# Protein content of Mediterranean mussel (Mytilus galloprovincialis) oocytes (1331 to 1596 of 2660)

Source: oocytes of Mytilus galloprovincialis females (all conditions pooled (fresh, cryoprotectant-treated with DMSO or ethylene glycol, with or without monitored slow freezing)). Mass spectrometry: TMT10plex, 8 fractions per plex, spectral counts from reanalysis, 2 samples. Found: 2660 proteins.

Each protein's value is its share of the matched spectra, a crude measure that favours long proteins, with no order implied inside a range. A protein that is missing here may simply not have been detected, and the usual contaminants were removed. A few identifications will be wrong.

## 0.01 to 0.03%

| gene name | protein name |
| --- | --- |
| A0A8B6EG75 | P2X purinoceptor 4 |
| AM593_01402 | Uncharacterized protein |
| AM593_01546 | Mitochondrial x2 rho gtpase 1-a-like isoform |
| AM593_01841 | Protein OS9-like domain-containing protein |
| AM593_06603 | 2-hydroxyacyl-CoA lyase 2 |
| AM593_07439 | Prefoldin 6 subunit |
| MGAL_10B000291 | Uncharacterized protein |
| MGAL_10B001144 | Tetratricopeptide repeat protein 21B |
| MGAL_10B001366 | Cilia- and flagella-associated protein 52 |
| MGAL_10B001818 | Transmembrane protein 231 |
| MGAL_10B001953 | Uncharacterized protein |
| MGAL_10B001974 | Small subunit ribosomal protein S11 |
| MGAL_10B002024 | Succinate dehydrogenase assembly factor 4, mitochondrial |
| MGAL_10B002257 | Uncharacterized protein |
| MGAL_10B002486 | Ubiquitin carboxyl-terminal hydrolase |
| MGAL_10B003048 | Arylsulfatase B |
| MGAL_10B003073 | Dynein intermediate chain 2, axonemal |
| MGAL_10B003539 | cathepsin X |
| MGAL_10B003648 | Sulfhydryl light chain |
| MGAL_10B003759 | Protein transport protein Sec31A |
| MGAL_10B004059 | Selenoprotein W-related protein |
| MGAL_10B004323 | small monomeric GTPase |
| MGAL_10B005421 | Ras-related protein Rab-43 |
| MGAL_10B005613 | Serine/threonine-protein phosphatase |
| MGAL_10B005932 | Succinyl-CoA synthetase beta subunit |
| MGAL_10B006280 | Mitochondrial nucleoid factor 1 |
| MGAL_10B006319 | CHCH domain-containing protein |
| MGAL_10B006523 | Dolichyl-phosphate beta-glucosyltransferase |
| MGAL_10B006595 | Eukaryotic translation initiation factor 4H |
| MGAL_10B006883 | Small subunit ribosomal protein S17 |
| MGAL_10B007166 | Calcium load-activated calcium channel |
| MGAL_10B007639 | EF-hand domain-containing protein |
| MGAL_10B007703 | Cytoplasmic polyadenylation element-binding protein |
| MGAL_10B007939 | mitogen-activated protein kinase kinase |
| MGAL_10B008342 | Large ribosomal subunit protein mL64 |
| MGAL_10B008365 | PDZ GRASP-type domain-containing protein |
| MGAL_10B009469 | AP-2 complex subunit mu-1 |
| MGAL_10B010588 | ATPase family AAA domain-containing protein 3A/B |
| MGAL_10B011292 | Uncharacterized protein |
| MGAL_10B011529 | NADH dehydrogenase [ubiquinone] 1 alpha subcomplex assembly factor 2 |
| MGAL_10B011746 | TRIAP1/MDM35 family protein |
| MGAL_10B011767 | Hydroxyacid-oxoacid transhydrogenase |
| MGAL_10B012135 | Glycine hydroxymethyltransferase |
| MGAL_10B012253 | Fumarylacetoacetase |
| MGAL_10B012400 | Glycogenin glucosyltransferase |
| MGAL_10B012726 | Radial spoke head protein 9 homolog |
| MGAL_10B013723 | AP-3 complex subunit delta |
| MGAL_10B013924 | Lysosomal Pro-X carboxypeptidase |
| MGAL_10B013964 | Endoplasmic reticulum lectin 1 |
| MGAL_10B014120 | non-specific serine/threonine protein kinase |
| MGAL_10B014337 | Tetratricopeptide repeat protein 30 |
| MGAL_10B016630 | Uncharacterized protein |
| MGAL_10B016791 | BEACH-type PH domain-containing protein |
| MGAL_10B017390 | Lipopolysaccharide-binding protein |
| MGAL_10B017580 | arginine--tRNA ligase |
| MGAL_10B017802 | Diazepam-binding inhibitor (GABA receptor modulator, acyl-CoA-binding protein) |
| MGAL_10B018801 | ATP synthase mitochondrial F1 complex assembly factor 2 |
| MGAL_10B018860 | Peroxisomal trans-2-enoyl-CoA reductase |
| MGAL_10B018942 | CD164 antigen |
| MGAL_10B019264 | Glycoside hydrolase family 38 N-terminal domain-containing protein |
| MGAL_10B019358 | Ig-like domain-containing protein |
| MGAL_10B019433 | Complex III subunit 9 |
| MGAL_10B019566 | 18 kDa Sin3-associated polypeptide |
| MGAL_10B020264 | N-acetylated-alpha-linked acidic dipeptidase |
| MGAL_10B020268 | Tetraspanin |
| MGAL_10B021294 | DNA polymerase delta subunit 2 |
| MGAL_10B021870 | Kalirin |
| MGAL_10B021973 | TPM domain-containing protein |
| MGAL_10B022238 | methylcrotonoyl-CoA carboxylase |
| MGAL_10B022895 | V-type H+-transporting ATPase subunit H |
| MGAL_10B022911 | Cation-dependent mannose-6-phosphate receptor |
| MGAL_10B022968 | Heterogeneous nuclear ribonucleoprotein G |
| MGAL_10B022992 | Hexosyltransferase |
| MGAL_10B022998 | alpha-1,6-mannosyl-glycoprotein 6-beta-N-acetylglucosaminyltransferase |
| MGAL_10B023882 | PSI domain-containing protein |
| MGAL_10B024377 | 2-methoxy-6-polyprenyl-1,4-benzoquinol methylase, mitochondrial |
| MGAL_10B024475 | Protein kinase C and casein kinase substrate in neurons protein |
| MGAL_10B024611 | Large subunit ribosomal protein L48 |
| MGAL_10B024638 | RNA helicase |
| MGAL_10B024853 | Triosephosphate isomerase |
| MGAL_10B025243 | Homoserine O-acetyltransferase |
| MGAL_10B025619 | Nucleoprotein TPR |
| MGAL_10B025626 | sn-1-specific diacylglycerol lipase |
| MGAL_10B025704 | Lysophosphatidic acid phosphatase type 6 |
| MGAL_10B026370 | Carboxypeptidase |
| MGAL_10B026413 | Ubiquinone biosynthesis O-methyltransferase, mitochondrial |
| MGAL_10B026867 | Acetyl-CoA acyltransferase 2 |
| MGAL_10B026947 | palmitoyl-protein hydrolase |
| MGAL_10B026958 | Nuclear pore protein |
| MGAL_10B027384 | ADP-ribosylation factor 1 |
| MGAL_10B027816 | alpha-L-fucosidase |
| MGAL_10B028456 | Elongation factor G |
| MGAL_10B028510 | Mitochondrial import inner membrane translocase subunit |
| MGAL_10B028564 | Large ribosomal subunit protein uL10m |
| MGAL_10B030242 | Splicing factor, arginine/serine-rich 2 |
| MGAL_10B030335 | Isocitrate dehydrogenase |
| MGAL_10B031184 | proline--tRNA ligase |
| MGAL_10B032102 | DnaJ homolog subfamily C member 19 |
| MGAL_10B032446 | UPAR/Ly6 domain-containing protein |
| MGAL_10B033028 | MAM domain-containing protein |
| MGAL_10B033047 | Solute carrier family 35 member F6 |
| MGAL_10B033426 | Large ribosomal subunit protein uL15m |
| MGAL_10B033503 | Peptidylamidoglycolate lyase |
| MGAL_10B033604 | Intraflagellar transport protein 56 |
| MGAL_10B034164 | Cytoplasmic dynein 2 heavy chain 1 |
| MGAL_10B035230 | DUF7064 domain-containing protein |
| MGAL_10B035284 | Vesicle-associated membrane protein 7 |
| MGAL_10B035338 | Phospholipase B-like |
| MGAL_10B036319 | Band 7 domain-containing protein |
| MGAL_10B036587 | Upf1 domain-containing protein |
| MGAL_10B036906 | Piezo-type mechanosensitive ion channel component |
| MGAL_10B037682 | Uncharacterized protein |
| MGAL_10B038110 | Coatomer subunit epsilon |
| MGAL_10B038214 | Uncharacterized protein |
| MGAL_10B038333 | galactosylceramidase |
| MGAL_10B038959 | SUMO-activating enzyme subunit |
| MGAL_10B040041 | small monomeric GTPase |
| MGAL_10B040287 | phosphoglycerate mutase (2,3-diphosphoglycerate-dependent) |
| MGAL_10B040641 | Actin beta/gamma 1 |
| MGAL_10B040737 | Otoferlin |
| MGAL_10B041053 | Ubiquitin-conjugating enzyme E2 I |
| MGAL_10B041811 | Protein quiver |
| MGAL_10B042218 | Bromodomain adjacent to zinc finger domain protein 1A |
| MGAL_10B042590 | DNA replication licensing factor MCM3 |
| MGAL_10B042612 | Nuclear pore complex protein Nup54 |
| MGAL_10B043663 | V-type proton ATPase subunit C |
| MGAL_10B044105 | Polypeptide N-acetylgalactosaminyltransferase |
| MGAL_10B044950 | DnaJ homolog subfamily C member 25 |
| MGAL_10B045637 | Golgi SNAP receptor complex member 1 |
| MGAL_10B046878 | Selenoprotein F/M domain-containing protein |
| MGAL_10B046898 | Protein kinase domain-containing protein |
| MGAL_10B046949 | Cytochrome c oxidase assembly factor 7 |
| MGAL_10B047375 | DNA ligase |
| MGAL_10B047795 | Dehydrogenase/reductase SDR family member 1 |
| MGAL_10B048039 | Prefoldin subunit 3 |
| MGAL_10B048669 | NADH dehydrogenase [ubiquinone] 1 beta subcomplex subunit 5, mitochondrial |
| MGAL_10B048797 | Dihydropteridine reductase |
| MGAL_10B048940 | Template-activating factor I |
| MGAL_10B049191 | Echinoderm microtubule-associated protein-like 6 |
| MGAL_10B049340 | GPI-anchor transamidase component GPAA1 |
| MGAL_10B049627 | Uncharacterized protein |
| MGAL_10B050468 | Cullin-1 |
| MGAL_10B050764 | ADP-ribosylation factor-like protein 15 |
| MGAL_10B051823 | protein-tyrosine-phosphatase |
| MGAL_10B052296 | Translation initiation factor 4B |
| MGAL_10B053469 | Sterol carrier protein 2 |
| MGAL_10B053474 | Mitogen-activated protein kinase |
| MGAL_10B053600 | NADH dehydrogenase (Ubiquinone) 1 beta subcomplex subunit 2 |
| MGAL_10B053970 | Uncharacterized protein |
| MGAL_10B054127 | W2 domain-containing protein |
| MGAL_10B054667 | Sulfotransferase domain-containing protein |
| MGAL_10B054759 | Protein HTATIP2 |
| MGAL_10B055088 | Tetraspanin |
| MGAL_10B055129 | Fibronectin type-III domain-containing protein |
| MGAL_10B055583 | Alpha-2-macroglobulin receptor-associated protein |
| MGAL_10B055870 | Uncharacterized protein |
| MGAL_10B056563 | Serine incorporator |
| MGAL_10B057153 | Cytosolic nonspecific dipeptidase |
| MGAL_10B057549 | Large ribosomal subunit protein bL28m |
| MGAL_10B057569 | RING-type domain-containing protein |
| MGAL_10B057887 | WD repeat-containing protein 35 |
| MGAL_10B058119 | Branched-chain-amino-acid aminotransferase |
| MGAL_10B058180 | Uncharacterized protein |
| MGAL_10B058504 | Ubiquinone biosynthesis protein COQ4 homolog, mitochondrial |
| MGAL_10B059328 | RING-type E3 ubiquitin transferase |
| MGAL_10B059405 | Acetyl-CoA C-acetyltransferase |
| MGAL_10B059526 | Torsin |
| MGAL_10B060735 | Transmembrane protein 177 |
| MGAL_10B060795 | Protein NDRG3 |
| MGAL_10B060991 | Uncharacterized protein |
| MGAL_10B061074 | Large ribosomal subunit protein mL51 |
| MGAL_10B062011 | Prolyl-tRNA synthetase |
| MGAL_10B063362 | Metalloendopeptidase |
| MGAL_10B063371 | Heparan-sulfate 6-O-sulfotransferase |
| MGAL_10B063693 | Small nuclear ribonucleoprotein Sm D3 |
| MGAL_10B064385 | Sm protein B |
| MGAL_10B064584 | Uncharacterized protein |
| MGAL_10B064973 | Uncharacterized protein |
| MGAL_10B065450 | Adiponectin receptor |
| MGAL_10B065626 | Transmembrane protein 256 |
| MGAL_10B065799 | adenylate kinase |
| MGAL_10B067002 | Protein transport protein SEC61 subunit gamma and related proteins |
| MGAL_10B067044 | UspA domain-containing protein |
| MGAL_10B067815 | Succinate dehydrogenase [ubiquinone] cytochrome b small subunit |
| MGAL_10B068290 | Laminin, beta 1 |
| MGAL_10B068449 | non-specific serine/threonine protein kinase |
| MGAL_10B068740 | Nicastrin |
| MGAL_10B068798 | Charged multivesicular body protein 6 |
| MGAL_10B068940 | Cob(I)alamin adenosyltransferase |
| MGAL_10B069168 | Cation-transporting ATPase 13A1 |
| MGAL_10B069556 | Ragulator complex protein LAMTOR2 |
| MGAL_10B071198 | alpha-L-fucosidase |
| MGAL_10B071324 | FAS-associated factor 2 |
| MGAL_10B071357 | Secretory phospholipase A2 |
| MGAL_10B071474 | Large ribosomal subunit protein mL45 |
| MGAL_10B071690 | YidC/Oxa1 family membrane protein insertase |
| MGAL_10B072078 | Uncharacterized protein |
| MGAL_10B072131 | Lethal(2) giant larvae protein |
| MGAL_10B072157 | Phosphatidic acid phosphatase type 2/haloperoxidase domain-containing protein |
| MGAL_10B072428 | 4-coumarate--CoA ligase |
| MGAL_10B072569 | Choline transporter-like protein |
| MGAL_10B072832 | Replication factor C subunit 3/5 |
| MGAL_10B072912 | Kynurenine formamidase |
| MGAL_10B073385 | Uncharacterized protein |
| MGAL_10B073610 | Sulfurtransferase |
| MGAL_10B074018 | F-box/LRR-repeat protein 2 |
| MGAL_10B074313 | Splicing factor, arginine/serine-rich 7 |
| MGAL_10B074667 | mRNA (guanine-N(7))-methyltransferase |
| MGAL_10B074721 | Dynein light chain roadblock |
| MGAL_10B074816 | Chromodomain-helicase-DNA-binding protein 7 |
| MGAL_10B074837 | hydroxymethylglutaryl-CoA lyase |
| MGAL_10B075271 | Sarcolemmal membrane-associated protein |
| MGAL_10B075884 | Cell wall hydrolase SleB domain-containing protein |
| MGAL_10B076259 | LisH domain-containing protein |
| MGAL_10B076283 | Acetyl-CoA hydrolase |
| MGAL_10B076535 | Pre-mRNA 3'-end-processing factor FIP1 |
| MGAL_10B076845 | Major facilitator superfamily (MFS) profile domain-containing protein |
| MGAL_10B076997 | NACHT domain-containing protein |
| MGAL_10B077752 | Dihydroorotate dehydrogenase |
| MGAL_10B078090 | 26S proteasome regulatory subunit N5 |
| MGAL_10B078119 | Large ribosomal subunit protein mL50 |
| MGAL_10B079349 | Heterogeneous nuclear ribonucleoprotein F/H |
| MGAL_10B079537 | Histone-binding protein RBBP4 |
| MGAL_10B079610 | Ras-related protein Rab-3C |
| MGAL_10B080165 | Sphingomyelin phosphodiesterase 4 |
| MGAL_10B080248 | Uncharacterized protein |
| MGAL_10B080454 | Alpha-soluble NSF attachment protein |
| MGAL_10B080464 | Ras-related protein Rab-8A |
| MGAL_10B080772 | Uncharacterized protein |
| MGAL_10B080887 | NAD+ kinase |
| MGAL_10B081357 | inositol-phosphate phosphatase |
| MGAL_10B081397 | Dienelactone hydrolase domain-containing protein |
| MGAL_10B082109 | propionyl-CoA carboxylase |
| MGAL_10B082362 | Cytochrome b561 domain-containing protein |
| MGAL_10B083443 | Cytochrome P450, family 4 |
| MGAL_10B083983 | dihydropyrimidinase |
| MGAL_10B083996 | CTP synthase |
| MGAL_10B084576 | Nuclease EXOG, mitochondrial |
| MGAL_10B084915 | Sodium/potassium-transporting ATPase subunit beta-1-interacting protein |
| MGAL_10B084930 | Uncharacterized protein |
| MGAL_10B085235 | Large ribosomal subunit protein uL23m |
| MGAL_10B085365 | WxxW domain-containing protein |
| MGAL_10B085889 | Aminoacyl tRNA synthase complex-interacting multifunctional protein 1 |
| MGAL_10B086191 | Cytosolic nonspecific dipeptidase |
| MGAL_10B086434 | ATP-binding cassette sub-family A member 2 |
| MGAL_10B086924 | Transglutaminase 1 |
| MGAL_10B087228 | Mitochondrial pyruvate carrier |
| MGAL_10B088162 | Serine/threonine-protein phosphatase 2A regulatory subunit B |
| MGAL_10B088309 | Uncharacterized protein |
| MGAL_10B088961 | Lysophospholipase III |
| MGAL_10B089343 | glutaryl-CoA dehydrogenase (ETF) |
| MGAL_10B089442 | UV excision repair protein RAD23 |
| MGAL_10B090689 | Furin |
| MGAL_10B090850 | asparagine--tRNA ligase |
| MGAL_10B090959 | cAMP-dependent protein kinase type II regulatory subunit |
| MGAL_10B091261 | Tax1-binding protein 1 |
| MGAL_10B091504 | VWFD domain-containing protein |
| MGAL_10B091512 | Dehydrogenase/reductase SDR family member 7 |
| MGAL_10B091562 | Centractin |
| MGAL_10B091861 | Protein TFG |
| MGAL_10B091871 | AB hydrolase-1 domain-containing protein |
| MGAL_10B092018 | Translation initiation factor 3 N-terminal domain-containing protein |
| MGAL_10B092304A | lysophospholipase |
| MGAL_10B092344 | FYVE-type domain-containing protein |
| MGAL_10B093700 | Splicing factor, proline- and glutamine-rich |
| MT-10 | Metallothionein MT-10 |